Title: Lrfn1, Leucine-rich repeat and fibronectin type III domain-containing protein 1, Rattus norvegicus

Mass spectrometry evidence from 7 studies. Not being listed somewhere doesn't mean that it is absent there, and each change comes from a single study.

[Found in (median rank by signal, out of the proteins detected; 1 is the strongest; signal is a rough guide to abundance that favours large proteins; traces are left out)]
lateral septum	rank 2600 of 3800 (1 study)
hippocampus	rank 4600 of 8500 (2 studies, 4500 to 4600)
frontal cortex	rank 3900 of 5800 (2 studies, 3200 to 4600)
INS-1E cells	rank 7000 of 10000 (1 study)

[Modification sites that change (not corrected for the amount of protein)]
S641 phosphorylation (P0C7J6): differentiated rat L6 myotubes; hyperosmotic stress vs untreated: 1.7x lower (n=3)
S644 phosphorylation (P0C7J6): differentiated rat L6 myotubes; hyperosmotic stress vs untreated: 1.7x lower (n=3)